# Caenorhabditis elegans chdp-1 (Calponin homology domain-containing protein)

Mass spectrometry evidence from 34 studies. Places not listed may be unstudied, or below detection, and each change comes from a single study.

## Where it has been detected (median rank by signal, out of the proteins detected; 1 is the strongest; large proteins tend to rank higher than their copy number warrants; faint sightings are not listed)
• embryo	rank 120 of 1900 (1 study)
• whole organism	rank 510 of 3800 (7 studies, 160 to 1000)
• whole animal	rank 620 of 4300 (5 studies, 240 to 2900)
• whole body	rank 710 of 4900 (10 studies, middle half 590 to 990)
• whole worm	rank 390 of 1400 (1 study)
• L4 larva	rank 650 of 3800 (2 studies, 520 to 780)
• larva	rank 660 of 3300 (1 study)
• dauer larva	rank 750 of 3100 (1 study)
• young adult	rank 1100 of 4900 (3 studies, 370 to 1200)
• adult worm	rank 780 of 2100 (1 study)
• gonad	rank 930 of 2500 (1 study)
• gravid adult	rank 1200 of 3400 (1 study)

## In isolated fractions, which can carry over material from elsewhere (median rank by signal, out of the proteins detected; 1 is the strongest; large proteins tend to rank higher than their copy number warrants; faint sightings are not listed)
• whole-animal lysate, soluble fraction	rank 390 of 4000 (1 study)
• whole-animal lysate, insoluble fraction	rank 380 of 2700 (1 study)
• larva, soluble fraction	rank 210 of 790 (1 study)
• L4 larva, mitochondria	rank 650 of 5900 (1 study)
• whole animal, polysomes	rank 520 of 2900 (1 study)

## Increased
• day 6 vs day 0, wild type — insoluble protein aggregates from Caenorhabditis elegans — 2.6× (n=3)
• ufd-3 mutant vs wild type — whole Caenorhabditis elegans worms — 2× (n=3)
• day 5 vs day 1 of adulthood, wild type — whole adult C. elegans worms — 2.3× (n=4)
• day 15 vs day 1 of adulthood, wild type — whole adult C. elegans worms — 1.7× (n=4)
• ncl-1 RNAi vs control RNAi at adult day 2 — whole adult Caenorhabditis elegans worms fed E. coli HT115 — 2× (n=5)
• adult day 12 vs adult day 2, both control RNAi — whole adult Caenorhabditis elegans worms fed E. coli HT115 — 2.1× (n=5)

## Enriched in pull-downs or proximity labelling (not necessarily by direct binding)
• GCN-1 pull-down vs N2 control — GFP-Trap pull-downs from Caenorhabditis elegans — 43× (n=3)
• mitoUFD pull-down vs mitoGFP control pull-down — GFP-Trap pull-downs from mitochondrial fractions of Caenorhabditis elegans day 1 adults — quantified only in mitoUFD bait (n=4)

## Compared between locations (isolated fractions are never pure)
• gonad vs intestine, single-worm tissue — Caenorhabditis elegans — 6× higher (n=6)
• gonad vs intestine, tissue pooled from five worms — Caenorhabditis elegans — 8.4× higher (n=4)

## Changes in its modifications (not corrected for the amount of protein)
• K227 ubiquitination (diGly remnant on lysine) (P91027): rpn-6 RNAi vs empty-vector RNAi — whole day-5 adult Caenorhabditis elegans worms — 1.9× lower (n=3)